Title: Histocompatibility 2, Q region locus 4 (H2-Q4), Mus musculus

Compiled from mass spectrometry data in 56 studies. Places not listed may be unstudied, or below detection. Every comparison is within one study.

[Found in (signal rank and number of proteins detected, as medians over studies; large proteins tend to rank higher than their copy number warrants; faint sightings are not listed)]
hematopoietic progenitor cells [#470 of 6600 (1 study)]
kidney glomerulus [#560 of 8800 (1 study)]
blood plasma [#230 of 960 (5 studies, 70 to 280)]
small intestine epithelium [#580 of 4900 (1 study)]
blood plasma (Mus musculus with Candida albicans) [#200 of 300 (1 study)]
gonadal adipose tissue [#1200 of 6400 (1 study)]
subcutaneous white adipose tissue [#1200 of 6100 (1 study)]
reprogrammed hepatocytes [#1300 of 3800 (1 study)]
cerebrospinal fluid [#1000 of 1900 (3 studies, 870 to 1100)]
bloodstream-form parasites (Trypanosoma brucei brucei with Mus musculus) [#1900 of 5300 (1 study)]
glomerulus [#2200 of 7400 (2 studies, 1000 to 3400)]
immortalized macrophages [#1300 of 1900 (1 study)]
induced regulatory T cells [#2000 of 3800 (1 study)]
lymph node T cells [#2700 of 7000 (1 study)]
bone marrow monocytes [#2200 of 4100 (1 study)]
osteoclasts [#2100 of 3500 (1 study)]
glomeruli [#3900 of 9700 (1 study)]
thoracic aorta [#3500 of 7900 (1 study)]
colon [#3500 of 7500 (1 study)]
liver sinusoidal endothelial cells [#3300 of 6500 (1 study)]
bone marrow [#3700 of 7600 (2 studies, 1300 to 6100)]
intestinal epithelial cells [#3700 of 7300 (1 study)]
brain endothelial cells [#3700 of 7200 (1 study)]
Th2 cells [#3800 of 7200 (1 study)]
large intestine [#4100 of 7300 (1 study)]
MIN6 cells [#4400 of 8300 (1 study)]
CD4+ T cells [#4200 of 7400 (3 studies, 1400 to 4300)]
CD8+ T cells [#4300 of 7400 (4 studies, 1200 to 4900)]
hepatoma cells [#4800 of 8600 (1 study)]
Th17 cells [#4200 of 6000 (1 study)]

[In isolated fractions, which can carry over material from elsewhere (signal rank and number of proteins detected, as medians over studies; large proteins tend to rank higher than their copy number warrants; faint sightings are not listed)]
reprogrammed hepatocytes, culture medium [#35 of 1700 (1 study)]
pancreatic cancer cells, culture medium [#52 of 2800 (1 study)]
8661 pancreatic cancer cells, culture medium [#92 of 2600 (1 study)]
9091 pancreatic cancer cells, culture medium [#140 of 2700 (1 study)]
brain endothelial cells, extracellular vesicles [#300 of 4900 (1 study)]
cultured cancer cell lines, extracellular vesicles [#160 of 1400 (1 study)]
blood serum, HDL [#120 of 610 (1 study)]
blood plasma, extracellular vesicles [#390 of 1500 (1 study)]
brain endothelial cells, culture medium [#450 of 2000 (1 study)]

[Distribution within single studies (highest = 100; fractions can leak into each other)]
gonadal adipose tissue 100, subcutaneous white adipose tissue 97, bone marrow 80, spleen 63, down to large intestine 20

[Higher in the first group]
Candida albicans infection vs naive, in wild-type mice — blood plasma of C57BL/6J wild-type mice — 1.5-fold (n=6)
yeast infection (72 h) vs naive, in wild-type mice — blood plasma of 8-week-old C57BL/6J wild-type mice — 1.5-fold (n=6)
5 days after Trypanosoma brucei brucei infection vs before infection, in control Black mice — blood plasma of C57BL/6 (Black) mice — 3.5-fold (n=4)
5 days after Trypanosoma brucei brucei infection vs before infection, in haptoglobin-knockout mice — blood plasma of haptoglobin-knockout mice — 3.9-fold (n=4)
12 days after Trypanosoma brucei brucei infection vs before infection, in control Black mice — blood plasma of C57BL/6 (Black) mice — 4.1-fold (n=3)
12 days after Trypanosoma brucei brucei infection vs before infection, in haptoglobin-knockout mice — blood plasma of haptoglobin-knockout mice — 4.3-fold (n=3)
LPS (10 ng/ml, 24 h) vs untreated — bone marrow-derived macrophages differentiated in vitro with M-CSF from C57BL/6J mice — 5.9-fold (n=4)
4 weeks vs 1 week of age — kidney of C57BL/6J mice — 2.3-fold (n=10)
CDAHFD vs regular chow — liver of mice — 1.9-fold (n=6)
hepatocyte Tsc1 knockout with RagA GTP vs wild type — livers of adult female mice after 24 h fasting — 2-fold (n=4)
Ba-EVs (periodontitis model) vs control EVs — extracellular vesicles from mouse macrophage cultures — 6.8-fold (n=3)
poly(I:C) (10 µg/ml, 24 h) vs untrained — macrophages differentiated in culture from mouse Hoxb8 progenitors with M-CSF — quantified only in poly(I:C) (n=4)
postnatal day 15 vs day 10 — oocytes isolated from mouse ovaries — quantified only in P15 (n=6)
cerulein-induced acute pancreatitis vs sham — pancreas of mice — 2-fold (n=6)
4 weeks vs 1 week of age — spleen of C57BL/6J mice — 3.3-fold (n=10)

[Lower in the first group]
trametinib plus nintedanib (3 days) vs untreated — secreted proteins in concentrated culture supernatant of mouse 9091 pancreatic cancer cells — 5-fold (n=3)
trametinib plus nintedanib (7 days) vs untreated — secreted proteins in concentrated culture supernatant of mouse 9091 pancreatic cancer cells — 6.5-fold (n=3)
LPS plus dexamethasone vs LPS alone (24 h) — bone marrow-derived macrophages differentiated in vitro with M-CSF from C57BL/6J mice — 2.5-fold (n=4)
12 weeks high-fat diet vs chow diet, in wild type — brown adipose tissue of mice — 1.8-fold (n=4)
50 nM rapamycin (40 h) vs DMSO in Elp3 knockout cells — mouse EPP2 pancreatic cancer cells with doxycycline-induced Cas9 — 2.1-fold (n=5)
low arginine vs normal arginine medium, both with DMSO — mouse MBEC4 brain microvascular endothelial cells — 1.6-fold (n=3)
BB94 vs DMSO — conditioned medium of cultured pancreatic cancer cells derived from KPCP mouse tumors — 2.7-fold (n=3)